Trypanosoma cruzi C4B63_15g19, Putative NADH-dependent fumarate reductase

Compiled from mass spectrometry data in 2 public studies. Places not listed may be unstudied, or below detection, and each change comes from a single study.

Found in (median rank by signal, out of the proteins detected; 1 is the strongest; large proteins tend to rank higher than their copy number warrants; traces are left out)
• trypomastigotes: #700 of 2300 (1 study)
• cultured cells: #900 of 3200 (1 study)

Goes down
• Trypanosoma cruzi Sylvio X10 metacyclic trypomastigotes purified from culture vs Trypanosoma cruzi Sylvio X10 epimastigotes from axenic culture; metacyclic trypomastigotes vs epimastigotes: 2.1x (n=4)
• Trypanosoma cruzi Sylvio X10 amastigotes purified from infected H9-C2 cardiomyocyte cultures vs Trypanosoma cruzi Sylvio X10 epimastigotes from axenic culture; amastigotes vs epimastigotes: 7.4x (n=4)
• Trypanosoma cruzi Sylvio X10 cell culture-derived trypomastigotes from infected H9-C2 cardiomyocyte cultures vs Trypanosoma cruzi Sylvio X10 epimastigotes from axenic culture; cell-derived trypomastigotes vs epimastigotes: 3.1x (n=4)